**COPB2, Beta subunit of COP-I complex___(1 of 1) K17302 - coatomer, subunit beta (COPB2, SEC27), Chlamydomonas reinhardtii**

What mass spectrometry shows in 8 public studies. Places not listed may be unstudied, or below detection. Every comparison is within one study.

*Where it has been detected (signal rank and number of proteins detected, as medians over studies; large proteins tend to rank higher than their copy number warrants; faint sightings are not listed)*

* cultured cells [no. 640 of 2000 (7 studies, 380 to 860)]

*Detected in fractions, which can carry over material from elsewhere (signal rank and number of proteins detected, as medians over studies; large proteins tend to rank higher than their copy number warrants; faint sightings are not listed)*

* cultured cells, extracellular vesicles [no. 320 of 1400 (1 study)]

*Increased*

* high light for 24 h vs normal light — Chlamydomonas reinhardtii cells grown photoautotrophically in TP medium (strains CC-124, CC-125 and CC-4375 IFT46::YFP) — 1.8-fold (n=12)